## Dmel\CG18179 – RE53819p, Drosophila melanogaster

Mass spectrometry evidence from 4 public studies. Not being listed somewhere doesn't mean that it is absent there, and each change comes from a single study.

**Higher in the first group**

heterozygous dilp1 mutation vs mtDNA mutator alone, in whole third instar Drosophila melanogaster larvae: 5.5x (n=4)
+2 h RPF vs 0 h RPF, in midguts of w1118 Drosophila melanogaster animals: 5.4x (n=4)

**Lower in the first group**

P. entomophila infection (6 h) vs uninfected, in dissected guts of adult male Drosophila melanogaster: 2.7x (n=5)
P. entomophila infection (16 h) vs uninfected, in dissected guts of adult female Drosophila melanogaster: 6.9x (n=5)
Lsp2 knockdown vs control, in Drosophila melanogaster prepupae: 1.9x (n=6)